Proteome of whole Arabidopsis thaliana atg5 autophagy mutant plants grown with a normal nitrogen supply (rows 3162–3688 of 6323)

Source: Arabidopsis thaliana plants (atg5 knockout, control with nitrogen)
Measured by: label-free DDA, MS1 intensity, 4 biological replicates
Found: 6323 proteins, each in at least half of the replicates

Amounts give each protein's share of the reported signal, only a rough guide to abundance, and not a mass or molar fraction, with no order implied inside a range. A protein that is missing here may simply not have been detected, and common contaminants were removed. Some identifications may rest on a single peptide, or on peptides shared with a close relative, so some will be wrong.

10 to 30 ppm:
AAO3 (Abscisic-aldehyde oxidase); ABCI21 (ABC transporter I family member 21); ACA8 (Calcium-transporting ATPase 8, plasma membrane-type); ACLA-2 (ATP-citrate synthase alpha chain protein 2); ACR3 (ACT domain-containing protein ACR3); ACT (Agmatine coumaroyltransferase); ACT11 (Actin-11); ACX1.2 (Putative peroxisomal acyl-coenzyme A oxidase 1.2); AGD6 (Probable ADP-ribosylation factor GTPase-activating protein AGD6); ALDH22A1 (Aldehyde dehydrogenase 22A1); ALY1 (THO complex subunit 4A); AMC1 (Metacaspase-1); AP17 (AP-2 complex subunit sigma); At1g05720 (Selenoprotein F); At1g11930 (Pyridoxal phosphate homeostasis protein); At1g12200 (Flavin-containing monooxygenase FMO GS-OX-like 2); At1g14450 (NADH dehydrogenase [ubiquinone] 1 beta subcomplex subunit 3-B); At1g15790 (F7H2.13 protein); At1g15860 (Defective in cullin neddylation protein); At1g18980 (Germin-like protein subfamily T member 2); At1g22330 (RRM domain-containing protein); At1g26520 (CobW C-terminal domain-containing protein); At1g30300 ((thale cress) hypothetical protein); At1g30680 (Twinkle homolog protein, chloroplastic/mitochondrial).
At1g30820 (CTP synthase 1); At1g30910 (MOSC domain-containing protein); At1g33811 (GDSL esterase/lipase At1g33811); AT1G34220.2; At1g47640 (BOS complex subunit TMEM147); At1g47820 ((thale cress) hypothetical protein); At1g48090 (Calcium-dependent lipid-binding family protein); At1g51560 (CREG-like beta-barrel domain-containing protein); At1g52600 (Signal peptidase complex catalytic subunit SEC11); AT1G54090.1 (exocyst subunit exo70 family protein D2); At1g54740 (FANTASTIC four-like protein (DUF3049)); At1g60000 (AT1G60000 protein); At1g60080 (Ribosomal RNA-processing protein 43); At1g60730 (Probable aldo-keto reductase 5); At1g60770 (Large ribosomal subunit protein mL101 (rPPR4)); At1g60990 (Putative transferase At1g60990, chloroplastic); At1g64650 (Molybdate-anion transporter); At1g64880 (S5 DRBM domain-containing protein); At1g66130 (NAD(P)-binding Rossmann-fold superfamily protein); At1g69460 (Transmembrane emp24 domain-containing protein p24delta10); At1g69510 (cAMP-regulated phosphoprotein 19-related protein); At1g72640 (At1g72640); At2g03420 (Uncharacterized protein At2g03420); At2g04650 (KONJAC 2).
At2g18330 (ATPase family AAA Domain-containing protein 3B1, SHOT1 Binding ATPase 3); At2g20060 (Large ribosomal subunit protein uL4m); At2g20490 (H/ACA ribonucleoprotein complex subunit 3-like protein); At2g29290 (Tropinone reductase homolog At2g29290); AT2G32180.1 (plastid transcriptionally active 18); At2g32850 (non-specific serine/threonine protein kinase); At2g34357 (ARM repeat superfamily protein); At2g35820 (Uncharacterized protein At2g35820); At2g36145 (Expressed protein); At2g43590 (Endochitinase At2g43590); At2g43780 (At2g43780/F18O19.11); At3g01850 (Ribulose-phosphate 3-epimerase); At3g02420 (AT3g02420/F16B3_5); At3g03070 (NADH dehydrogenase [ubiquinone] iron-sulfur protein 6, mitochondrial); At3g03570 ((thale cress) hypothetical protein); At3g04650 (AT3g04650/F7O18_13); At3g07030 (Alba DNA/RNA-binding protein); At3g07680 (Transmembrane emp24 domain-containing protein p24beta2); AT3G07750.1 (ribosomal RNA processing 42); At3g10020 (HYPOXIA RESPONSE UNKNOWN PROTEIN 26); AT3G11070.1; At3g12030 (Calcium load-activated calcium channel); At3g12760 (Defective in cullin neddylation protein); At3g13060 (evolutionarily conserved C-terminal region 5).
At3g13677 (Uncharacterized protein); At3g15410 (Leucine-rich repeat (LRR) family protein); At3g15610 (Serine-threonine kinase receptor-associated protein); At3g16230 (AT3G16230 protein); At3g18240 (Small ribosomal subunit protein mS35 mitochondrial conserved domain-containing protein); At3g19000 (2-oxoglutarate (2OG) and Fe(II)-dependent oxygenase superfamily protein); At3g21540 (Putative WD-repeat protein); At3g23620 (Ribosome production factor 2 homolog); At3g26460 (Major latex protein-like); At3g26770 (Alcohol dehydrogenase-like protein); At3g33530 (Transducin family protein / WD-40 repeat family protein); At3g46100 (Histidine--tRNA ligase, chloroplastic/mitochondrial); At3g48470 (EMBRYO DEFECTIVE 2423); At3g49140 (Uncharacterized protein At3g49140); AT3G49800.1; At3g51660 (MIF/D-DT-like 3); At3g51890 (Clathrin light chain 3); At3g54760 (RNA recognition motif-containing protein 1); At3g55240 (Uncharacterized protein At3g55240); At3g55430 (glucan endo-1,3-beta-D-glucosidase); At3g58600 (Adaptin ear-binding coat-associated protein 1 NECAP-1); At3g59040 (Pentatricopeptide repeat-containing protein At3g59040); At3g61260 (Uncharacterized protein At3g61260); At4g01400 (Pentatricopeptide repeat-containing protein At4g01400, mitochondrial).
At4g04320 (Malonyl-CoA decarboxylase family protein); At4g05400 (At4g05400); At4g08320 (tetratricopeptide repeat 8); At4g12130 (Putative transferase At4g12130, mitochondrial); At4g12790 (GPN-loop GTPase 3); At4g15610 (CASP-like protein 1D1); At4g16770 (2-oxoglutarate (2OG) and Fe(II)-dependent oxygenase superfamily protein); At4g18030 (Probable methyltransferase PMT14); At4g20150 (Excitatory amino acid transporter); At4g20830 (Berberine bridge enzyme-like 19); At4g22285 (Ubiquitin C-terminal hydrolases superfamily protein); At4g22300 (Probable carboxylesterase SOBER1-like); At4g24330 (At4g24330); At4g25900 (glucose-6-phosphate 1-epimerase); At4g28410 (Root System Architecture 1); At4g32940 (Vacuolar-processing enzyme gamma-isozyme); At4g33400 (DEFECTIVE EMBRYO AND MERISTEMS 1); At4g34150 (At4g34150); At4g38890 (tRNA-dihydrouridine(47) synthase [NAD(P)(+)]-like); At5g03660 (Uncharacterized protein); At5g04830 ((thale cress) hypothetical protein); AT5G06260.1 (oxidation resistance 3); At5g07340 (Calnexin homolog 2); AT5G08580.2.
At5g12240 (unknown protein); At5g12410 (THUMP domain-containing protein); At5g15320 (ATP synthase E chain); At5g15980 (Small ribosomal subunit protein mS81 (rPPR8)); At5g18420 (CCR4-NOT transcription complex subunit 11); At5g22620 (Probable 2-carboxy-D-arabinitol-1-phosphatase); At5g28740 (Uncharacterized protein); At5g33406 (HAT dimerization domain-containing protein / transposase-like protein); At5g37710 (Alpha/beta-Hydrolases superfamily protein); AT5G39600.1; At5g40690 (AT5G40690 protein); At5g42250 (Alcohol dehydrogenase-like 7); At5g42570 (Endoplasmic reticulum transmembrane protein); AT5G43400.1; At5g46070 (GUANYLATE-BINDING PROTEIN-LIKE 3); AT5G50460.1; AT5G50530.1; At5g50680 (SUMO activating enzyme 1B, ARABIDOPSIS THALIANA SUMO ACTIVATING ENZYME 1B); At5g53330 ((thale cress) hypothetical protein); At5g53620 (DUF7725 domain-containing protein); At5g57120 (Srp40 C-terminal domain-containing protein); At5g64380 (fructose-bisphosphatase); ATS3A (Embryo-specific protein ATS3A); B'BETA (Serine/threonine protein phosphatase 2A 57 kDa regulatory subunit B' beta isoform).
BASS2 (Sodium/pyruvate cotransporter BASS2, chloroplastic); BGLU16 (Beta-glucosidase 16); CAR8 (Protein C2-DOMAIN ABA-RELATED 8); CB5-A (Cytochrome b5 isoform A); CID4 (Polyadenylate-binding protein-interacting protein 4); CINV2 (Alkaline/neutral invertase CINV2); CLPX1 (CLP protease regulatory subunit CLPX1, mitochondrial); CML42 (Calcium-binding protein CML42); COPT5 (Copper transporter 5); CP12-2 (Calvin cycle protein CP12-2, chloroplastic); CPFTSY (Cell division protein FtsY homolog, chloroplastic); CPRD49 (GDSL esterase/lipase CPRD49); CPSF160 (Cleavage and polyadenylation specificity factor subunit 1); CRWN1 (Protein CROWDED NUCLEI 1); CSD1 (Superoxide dismutase [Cu-Zn] 1); CSD2 (Superoxide dismutase [Cu-Zn] 2, chloroplastic); CSP3 (Cold shock domain-containing protein 3); CTPA2 (Carboxyl-terminal-processing peptidase 2, chloroplastic); CURT1B (Protein CURVATURE THYLAKOID 1B, chloroplastic); CXE13 (Probable carboxylesterase 13); CYB561A (Transmembrane ascorbate ferrireductase 1); CYP708A2 (Cytochrome P450 708A2); CYP71 (Peptidyl-prolyl cis-trans isomerase CYP71); DHDPS1 (4-hydroxy-tetrahydrodipicolinate synthase 1, chloroplastic).
DVR (Divinyl chlorophyllide a 8-vinyl-reductase, chloroplastic); EFR (LRR receptor-like serine/threonine-protein kinase EFR); ELP1 (Elongator complex protein 1); EMB2750 (Pentatricopeptide repeat-containing protein At3g06430, chloroplastic); EML (Embryogenesis-like protein); EX2 (Protein EXECUTER 2, chloroplastic); EXL2 (Protein EXORDIUM-like 2); EXO70A1 (Exocyst complex component EXO70A1); EXO84B (Exocyst complex component EXO84B); FAMT (Farnesoic acid carboxyl-O-methyltransferase); FD1 (Ferredoxin-1, chloroplastic); FHIT (Bifunctional bis(5'-adenosyl)-triphosphatase/adenylylsulfatase FHIT); FIS1A (Mitochondrial fission 1 protein A); FKBP16-1 (Peptidyl-prolyl cis-trans isomerase FKBP16-1, chloroplastic); FKBP53 (Peptidyl-prolyl cis-trans isomerase FKBP53); FLR1 (Leucine-rich repeat protein FLOR 1); FREE1 (Protein FREE1); FTSZ2-2 (Cell division protein FtsZ homolog 2-2, chloroplastic); FUC95A (Alpha-L-fucosidase 2); GASA1 (Gibberellin-regulated protein 1); GATC (Glutamyl-tRNA(Gln) amidotransferase subunit C, chloroplastic/mitochondrial); GCD1 (Small ribosomal subunit protein mS75); GCP2 (Gamma-tubulin complex component 2); GEM (GLABRA2 expression modulator).
GGT3 (Glutathione hydrolase 3); GLB3 (Two-on-two hemoglobin-3); GLCNAC1PUT1 (UDP-N-acetylglucosamine diphosphorylase 1); GLL22 (GDSL esterase/lipase 22); GLP1 (Germin-like protein subfamily 3 member 1); GMD1 (GDP-mannose 4,6 dehydratase 1); GN (ARF guanine-nucleotide exchange factor GNOM); GOS12 (Golgi SNAP receptor complex member 1-2); GSTF3 (Glutathione S-transferase F3); HCF173 (Protein HIGH CHLOROPHYLL FLUORESCENCE PHENOTYPE 173, chloroplastic); HCF244 (Protein HIGH CHLOROPHYLL FLUORESCENCE PHENOTYPE 244, chloroplastic); HDA19 (Histone deacetylase 19); HMGB1 (High mobility group B protein 1); HST1 (Protein HASTY 1); HY2 (Phytochromobilin:ferredoxin oxidoreductase, chloroplastic); ICL (Isocitrate lyase); ILL1 (IAA-amino acid hydrolase ILR1-like 1); IMPA6 (Importin subunit alpha-6); INVB (Probable alkaline/neutral invertase B); IPK (Isopentenyl phosphate kinase); JAL32 (Jacalin-related lectin 32); JOX2 (Jasmonate-induced oxygenase 2); KAI2 (Probable esterase KAI2); KTI1 (Kunitz trypsin inhibitor 1).
LACS1 (Long chain acyl-CoA synthetase 1); LCB1 (Long chain base biosynthesis protein 1); LCMT1 (Leucine carboxyl methyltransferase 1 homolog); LEA14 (Probable desiccation-related protein LEA14); LIL3.1 (Light-harvesting complex-like protein 3 isotype 1, chloroplastic); LSF1 (Phosphoglucan phosphatase LSF1, chloroplastic); MAEA (Protein MAEA homolog); MAP1A (Methionine aminopeptidase 1A); MAPDA (N6-mAMP deaminase); MCM6 (DNA replication licensing factor MCM6); MIK2 (MDIS1-interacting receptor like kinase 2); MitHPPK/DHPS (Folate synthesis bifunctional protein, mitochondrial); MOR1 (Protein MOR1); MSRB1 (Peptide methionine sulfoxide reductase B1, chloroplastic); NAPRT2 (Nicotinate phosphoribosyltransferase 2); ndhH (NAD(P)H-quinone oxidoreductase subunit H, chloroplastic); NOB1 (RNA-binding NOB1-like protein); NOP2A (25S rRNA (cytosine-C(5))-methyltransferase NOP2A); NRPB5A (DNA-directed RNA polymerases II and IV subunit 5A); NUDT15 (Nudix hydrolase 15, mitochondrial); NUDT20 (Nudix hydrolase 20, chloroplastic); OPT4 (Oligopeptide transporter 4); OSB3 (Protein OSB3, chloroplastic/mitochondrial); OTU5 (OVARIAN TUMOR DOMAIN-containing deubiquitinating enzyme 5).
PAP9 (Probable plastid-lipid-associated protein 9, chloroplastic); PBB2 (Proteasome subunit beta type-7-B); PBE2 (Proteasome subunit beta type-5-B); PCAP2 (Plasma membrane-associated cation-binding protein 2); PDF2.2 (Defensin-like protein 2); PDX2 (Probable pyridoxal 5'-phosphate synthase subunit PDX2); PER31 (Peroxidase 31); PES (Pescadillo homolog); PFK6 (ATP-dependent 6-phosphofructokinase 6); PGDH2 (D-3-phosphoglycerate dehydrogenase 2, chloroplastic); PIP2-3 (Aquaporin PIP2-3); PME17 (Probable pectinesterase/pectinesterase inhibitor 17); PORC (Protochlorophyllide reductase C, chloroplastic); PPD1 (PsbP domain-containing protein 1, chloroplastic); PRA1B2 (PRA1 family protein B2); PRA1F3 (PRA1 family protein F3); PREP2 (Presequence protease 2, chloroplastic/mitochondrial); PRORP3 (Proteinaceous RNase P 3); PSA2 (Protein PHOTOSYSTEM I ASSEMBLY 2, chloroplastic); PSD3 (Phosphatidylserine decarboxylase proenzyme 3); PUX4 (Plant UBX domain-containing protein 4); QQT2 (GPN-loop GTPase QQT2); RABD2A (Ras-related protein RABD2a); RABE1A (Ras-related protein RABE1a).
RBP47B' (Polyadenylate-binding protein RBP47B'); RBX1A (RING-box protein 1a); RFC3 (Protein REGULATOR OF FATTY ACID COMPOSITION 3, chloroplastic); RH53 (DEAD-box ATP-dependent RNA helicase 53, mitochondrial); RHON1 (Rho-N domain-containing protein 1, chloroplastic); RNP1 (Heterogeneous nuclear ribonucleoprotein 1); RNS2 (Ribonuclease 2); RNS3 (Ribonuclease 3); RPL12C (Large ribosomal subunit protein uL11x); RPL39A (Large ribosomal subunit protein eL39z/eL39x); RPL39B (Large ribosomal subunit protein eL39y); RPP0C (Large ribosomal subunit protein uL10x); RPS11B (Small ribosomal subunit protein uS17y); RPS9M (Small ribosomal subunit protein uS9m); RPT4B (26S proteasome regulatory subunit S10B homolog B); RS41 (Serine/arginine-rich splicing factor RS41); SAE2 (SUMO-activating enzyme subunit 2); SBE2.1 (1,4-alpha-glucan-branching enzyme 2-1, chloroplastic/amyloplastic); SBT4.12 (Subtilisin-like protease SBT4.12); SCAMP4 (Secretory carrier-associated membrane protein 4); SDC (Serine decarboxylase); SDF2 (Stromal cell-derived factor 2-like protein); SDH7A (Succinate dehydrogenase subunit 7A, mitochondrial); SDR (Tropinone reductase homolog At2g29360).
SDR3a (Short-chain dehydrogenase reductase 3a); SEC221 (25.3 kDa vesicle transport protein SEC22-1); SGT1A (Protein SGT1 homolog A); SH3P1 (SH3 domain-containing protein 1); SIRB (Sirohydrochlorin ferrochelatase, chloroplastic); SMD1B (Small nuclear ribonucleoprotein SmD1b); SPP3B (Probable sucrose-phosphatase 3b); SRP19 (Signal recognition particle 19 kDa protein); SS3 (Starch synthase 3, chloroplastic/amyloplastic); SSL10 (Protein STRICTOSIDINE SYNTHASE-LIKE 10); TERT (Telomerase reverse transcriptase); TIC214 (Protein TIC 214); TIM13 (Mitochondrial import inner membrane translocase subunit TIM13); TIM8 (Mitochondrial import inner membrane translocase subunit TIM8); TMN7 (Transmembrane 9 superfamily member 7); TMN9 (Transmembrane 9 superfamily member 9); TOM5 (Mitochondrial import receptor subunit TOM5 homolog); TOPP8 (Serine/threonine-protein phosphatase PP1 isozyme 8); TPS10 (Probable alpha,alpha-trehalose-phosphate synthase [UDP-forming] 10); TRS120 (Trafficking protein particle complex II-specific subunit 120 homolog); TTM3 (Triphosphate tunnel metalloenzyme 3); UBA2A (UBP1-associated protein 2A); UBA2C (UBP1-associated protein 2C); UBC27 (Ubiquitin-conjugating enzyme E2 27).
UBC30 (Ubiquitin-conjugating enzyme E2 30); UBP1C (Oligouridylate-binding protein 1C); UGT75B1 (UDP-glycosyltransferase 75B1); UGT76C2 (UDP-glycosyltransferase 76C2); UGT87A1 (UDP-glycosyltransferase 87A1); UGT89B1 (Flavonol 3-O-glucosyltransferase UGT89B1); UPF2 (Regulator of nonsense transcripts UPF2); UPF3 (Regulator of nonsense transcripts UPF3); UPL6 (E3 ubiquitin-protein ligase UPL6); UXS1 (UDP-glucuronic acid decarboxylase 1); VAMP721 (Vesicle-associated membrane protein 721); VOZ2 (Transcription factor VOZ2); VPS25 (Vacuolar protein sorting-associated protein 25); VPS45 (Vacuolar protein sorting-associated protein 45 homolog); VPS52 (Vacuolar protein sorting-associated protein 52 A); VPS9A (Vacuolar protein sorting-associated protein 9A); YBEY (Endoribonuclease YBEY, chloroplastic); ZEU1 (Thymidylate kinase).

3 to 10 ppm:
ABCC2 (ABC transporter C family member 2); ACA11 (Putative calcium-transporting ATPase 11, plasma membrane-type); ADF6 (Actin-depolymerizing factor 6); AGD7 (ADP-ribosylation factor GTPase-activating protein AGD7); APL2 (Glucose-1-phosphate adenylyltransferase large subunit 2, chloroplastic); APR2 (5'-adenylylsulfate reductase 2, chloroplastic); At1g06760 (Histone H1.1); At1g09050 (Arginine-glutamic acid dipeptide repeat protein); At1g21060 (DUF547 domain-containing protein); At1g22800 (Putative methyltransferase At1g22800, mitochondrial); At1g27752 (Ubiquitin system component Cue protein); At1g29040 (50S ribosomal protein L34); At1g33050 (Uncharacterized protein); At1g44770 (At1g44770); At1g54500 (At1g54500/F20D21_31); At1g71500 (PhotoSystem B protein 33, Light-harvesting-like 8); At1g72340 (Translation initiation factor eIF2B subunit alpha).
At1g74320 (Probable choline kinase 2); At1g77840 (Probable eukaryotic translation initiation factor 5-2); At1g78550 (2-oxoglutarate (2OG) and Fe(II)-dependent oxygenase superfamily protein); At2g07360 (TPLATE-associated SH3 domain containing protein); AT2G17930.1; At2g18850 (Uncharacterized protein At2g18850); At2g19680 (Copia-like retroelement pol polyprotein); At2g30105 (LRR repeats and ubiquitin-like domain-containing protein At2g30105); At2g30170 (Probable protein phosphatase 2C 26); At2g33220 (NADH dehydrogenase [ubiquinone] 1 alpha subcomplex subunit 13-B); At2g33435 ((thale cress) hypothetical protein); At2g33630 (3-beta hydroxysteroid dehydrogenase/isomerase domain-containing protein); AT2G34430.1 (light-harvesting chlorophyll-protein complex II subunit B1, LIGHT-HARVESTING CHLOROPHYLL-PROTEIN COMPLEX II SUBUNIT B1); At2g39960 (Signal peptidase complex subunit 2); AT2G40316.1; At2g40800 (AtTim21-like 1); At2g42320 (Uncharacterized protein At2g42320).
At2g45180 (At2g45180); At3g05520 (F-actin-capping protein subunit alpha); At3g09250 (Nuclear transport factor 2 (NTF2) family protein); At3g13800 (At3g13800); At3g15290 ((thale cress) hypothetical protein); At3g15890 (PTI1-like tyrosine-protein kinase At3g15890); At3g20230 (Ribosomal L18p/L5e family protein); At3g21300 (tRNA methyltransferase 2a); At3g26380 (Alpha-galactosidase); At3g26410 (tRNA modification 11); At3g26700 (non-specific serine/threonine protein kinase); At3g26760 (Alcohol dehydrogenase-like protein); At3g51980 (Nucleotide exchange factor Fes1 domain-containing protein); AT3G58110.1 (EAR motif-Containing Adaptor Protein); At3g59500 (Integral membrane HRF1 family protein); AT3G59870.1; At3g61870 (Plant/protein).
At4g00560 (NAD(P)-binding Rossmann-fold superfamily protein); AT4G02120.2 (CTP synthase 3); At4g02370 (AT4g02370 protein); At4g08350 (Putative transcription elongation factor SPT5 homolog 1); At4g10100 (Molybdopterin synthase sulfur carrier subunit); At4g12600 (Ribosomal protein L7Ae/L30e/S12e/Gadd45 family protein); At4g13350 (NSP (nuclear shuttle protein)-interacting GTPase); At4g21570 (Organic solute transporter ostalpha protein (DUF300)); At4g22530 (S-adenosyl-L-methionine-dependent methyltransferases superfamily protein); AT4G22720.1; At4g23050 (non-specific serine/threonine protein kinase); At4g24270 (EMBRYO DEFECTIVE 140); At4g24350 (Phosphorylase superfamily protein); At4g28360 (Large ribosomal subunit protein uL22c); At4g31140 (Glucan endo-1,3-beta-glucosidase 5); At4g31210 (DNA topoisomerase); At4g33540 (Metallo-beta-lactamase family protein).
At4g36750 (Probable NAD(P)H dehydrogenase (quinone) FQR1-like 2); At4g36945 (PI-PLC X domain-containing protein At5g67130); At4g38550 (Phospholipase-like protein (PEARLI 4) family protein); At5g04710 (M18 aspartyl aminopeptidase2); At5g05570 (Tomosyn); At5g07870 (HXXXD-type acyl-transferase family protein); At5g20660 (Zn-dependent exopeptidases superfamily protein); At5g27990 (Pre-rRNA-processing protein TSR2); At5g38460 (Probable dolichyl pyrophosphate Man9GlcNAc2 alpha-1,3-glucosyltransferase); At5g39590 (oxidation resistance 5); AT5G42150.1; At5g42220 (AT5g42220/K5J14_2); AT5G47860.1; AT5G55780.1; At5g57700 (Sialidase domain-containing protein); AT5G57860.2; At5g61220 ((thale cress) hypothetical protein).
At5g64030 (Probable methyltransferase PMT26); AVPL1 (Pyrophosphate-energized membrane proton pump 2); BGAL2 (Beta-galactosidase 2); BON2 (Protein BONZAI 2); CDKF-1 (Cyclin-dependent kinase F-1); CFIS2 (Pre-mRNA cleavage factor Im 25 kDa subunit 2); CHR12 (Probable ATP-dependent DNA helicase CHR12); CKS2 (Cyclin-dependent kinases regulatory subunit 2); CM2 (Chorismate mutase 2); COAD (Phosphopantetheine adenylyltransferase); CPK11 (Calcium-dependent protein kinase 11); CPSF73-I (Cleavage and polyadenylation specificity factor subunit 3-I); CXXS1 (Thioredoxin-like protein CXXS1); CYP71B2 (Cytochrome P450 71B2); DEGP9 (Protease Do-like 9); DLD (D-lactate dehydrogenase [cytochrome], mitochondrial); DPL1 (Sphingosine-1-phosphate lyase).
DRMH1 (Dormancy-associated protein homolog 1); DSK2B (Ubiquitin domain-containing protein DSK2b); ECH (Golgi apparatus membrane protein-like protein ECHIDNA); ECT1 (YTH domain-containing protein ECT1); ECT3 (YTH domain-containing protein ECT3); FD2 (Ferredoxin-2, chloroplastic); FMOGS-OX4 (Flavin-containing monooxygenase FMO GS-OX4); FTRA1 (Ferredoxin-thioredoxin reductase subunit A1, chloroplastic); FTSH12 (ATP-dependent zinc metalloprotease FTSH 12, chloroplastic); GEK1 (D-aminoacyl-tRNA deacylase); GPAT4 (Glycerol-3-phosphate 2-O-acyltransferase 4); HDT4 (Histone deacetylase HDT4); HP30-1 (Chloroplastic import inner membrane translocase subunit HP30-1); HPAT1 (Hydroxyproline O-arabinosyltransferase 1); HSP21.7 (21.7 kDa class VI heat shock protein); HTH (Protein HOTHEAD); ILL2 (IAA-amino acid hydrolase ILR1-like 2).
KEG (E3 ubiquitin-protein ligase KEG); KIN11 (SNF1-related protein kinase catalytic subunit alpha KIN11); KINB2 (SNF1-related protein kinase regulatory subunit beta-2); KIWI (RNA polymerase II transcriptional coactivator KIWI); LACS7 (Long chain acyl-CoA synthetase 7, peroxisomal); LACS8 (Long chain acyl-CoA synthetase 8); LLG1 (GPI-anchored protein LLG1); LRR-RLK (Probable leucine-rich repeat receptor-like serine/threonine-protein kinase At3g14840); MAMYB (Transcription factor MAMYB); MEE40 (Pentatricopeptide repeat-containing protein At3g53700, chloroplastic); MOCS3 (Adenylyltransferase and sulfurtransferase MOCS3); MTERF6 (Transcription termination factor MTERF6, chloroplastic/mitochondrial); NDC1 (Alternative NAD(P)H-ubiquinone oxidoreductase C1, chloroplastic/mitochondrial); NIFU1 (NifU-like protein 1, chloroplastic); NLP2 (Deaminated glutathione amidase, chloroplastic/cytosolic); NOP5-1 (Probable nucleolar protein 5-1); NRP2 (NAP1-related protein 2).
NUDT25 (Nudix hydrolase 25); OBAP2A (Oil body-associated protein 2A); P2 (NADP-dependent alkenal double bond reductase P2); PAF2 (Proteasome subunit alpha type-1-B); PDCB1 (PLASMODESMATA CALLOSE-BINDING PROTEIN 1); PDIL5-1 (Protein disulfide-isomerase 5-1); PDK ([Pyruvate dehydrogenase (acetyl-transferring)] kinase, mitochondrial); PEX5 (Peroxisome biogenesis protein 5); PEX6 (Peroxisomal ATPase PEX6); PGL4 (Probable 6-phosphogluconolactonase 4); PHB6 (Prohibitin-6, mitochondrial); PHOX3 (Protein PHOX3); PLDGAMMA1 (Phospholipase D gamma 1); PLP1 (Patatin-like protein 1); PPA1 (Soluble inorganic pyrophosphatase 1); PPOX2 (Protoporphyrinogen oxidase 2, chloroplastic/mitochondrial); PRA1B4 (PRA1 family protein B4).
PRS5 (Ribose-phosphate pyrophosphokinase 5, chloroplastic); REIL1 (Cytoplasmic 60S subunit biogenesis factor REI1 homolog 1); RH51 (DEAD-box ATP-dependent RNA helicase 51); RLK902 (Probable inactive receptor kinase RLK902); RPL13AC (Large ribosomal subunit protein uL13x); RPL2-N (Large ribosomal subunit protein uL2mz, N-terminal part); RPL21M (Large ribosomal subunit protein bL21m); RPN8B (26S proteasome non-ATPase regulatory subunit 7 homolog B); RPS12 (Small ribosomal subunit protein uS12m); RRP41L (Exosome complex component RRP41-like); RZ1C (Glycine-rich RNA-binding protein RZ1C); SCPL35 (Serine carboxypeptidase-like 35); SDH4 (Succinate dehydrogenase subunit 4, mitochondrial); SDP6 (Glycerol-3-phosphate dehydrogenase SDP6, mitochondrial); SEC15B (Exocyst complex component SEC15B); SEC3A (Exocyst complex component SEC3A); SH3P2 (SH3 domain-containing protein 2).
SKIP16 (F-box protein SKIP16); SKL1 (Probable inactive shikimate kinase like 1, chloroplastic); SPS3 (Solanesyl diphosphate synthase 3, chloroplastic/mitochondrial); SRX (Sulfiredoxin, chloroplastic/mitochondrial); TENA_E (Bifunctional TENA-E protein); TET8 (Tetraspanin-8); TIC56 (Protein TIC 56, chloroplastic); TIM50 (Mitochondrial import inner membrane translocase subunit TIM50); TMN11 (Transmembrane 9 superfamily member 11); TOM20-3 (Mitochondrial import receptor subunit TOM20-3); TOM6 (Mitochondrial import receptor subunit TOM6 homolog); TPS08 (Terpenoid synthase 8); TRX2 (Thioredoxin H2); TSO2 (Ribonucleoside-diphosphate reductase small chain C); TTG1 (Protein TRANSPARENT TESTA GLABRA 1); TUBB1 (Tubulin beta-1 chain); UGT71C4 (Flavonol 3-O-glucosyltransferase UGT71C4).
UGT84A3 (UDP-glycosyltransferase 84A3); UKL4 (Uridine kinase-like protein 4); UPL3 (E3 ubiquitin-protein ligase UPL3); VAMP727 (Vesicle-associated membrane protein 727); VPS36 (Vacuolar protein sorting-associated protein 36); VPS54 (Vacuolar protein sorting-associated protein 54, chloroplastic); VTC4 (Inositol-phosphate phosphatase); WDR26 (WD repeat-containing protein 26 homolog); XI-2 (Myosin-6); XPO1B (Protein EXPORTIN 1B).